# 5'-Deoxyadenosine

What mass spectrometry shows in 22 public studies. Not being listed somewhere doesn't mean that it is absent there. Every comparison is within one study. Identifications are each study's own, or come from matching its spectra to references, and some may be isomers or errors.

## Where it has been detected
• urine (Homo sapiens)	2 studies
• feces (Homo sapiens)	2 studies
• liver (Mus musculus)	2 studies
• eggs (Aedes albopictus)	1 study
• root (Cynodon transvaalensis with Belonolaimus longicaudatus)	1 study
• pancreas (Homo sapiens)	1 study
• blood serum (Homo sapiens)	1 study
• keratinocytes (Homo sapiens)	1 study
• pluripotent stem cells (Homo sapiens)	1 study
• HT-29 cells (Homo sapiens)	1 study
• blood (Homo sapiens)	1 study
• blood plasma (Homo sapiens)	1 study
• amniotic fluid (Homo sapiens)	1 study
• IMR-90 cells (Homo sapiens)	1 study
• lung tumor-derived cell lines (Mus musculus)	1 study
• flag leaf (Triticum aestivum)	1 study
• kernel (Zea mays)	1 study
• stromatolite mat (microbial community)	1 study

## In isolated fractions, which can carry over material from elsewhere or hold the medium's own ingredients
• cultured cells, ethyl acetate extract of culture broth (Escherichia coli)	1 study
• culture medium (Mus musculus)	1 study

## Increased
• flag leaves of bread wheat cultivar Sonalika | high temperature vs control temperature, 7 days | 3.1-fold (n=6)
• flag leaves of stay-green bread wheat genotype | high temperature vs control temperature, 10 days | 3.6-fold (n=6)
• human keratinocyte lines (BS4, HAHA, PAK) in culture | IFN-gamma vs untreated | 8.6-fold (n=3)
• human MDA-MB-231 breast cancer cells | p38 gamma knockdown vs scrambled control | 3.8-fold (n=10)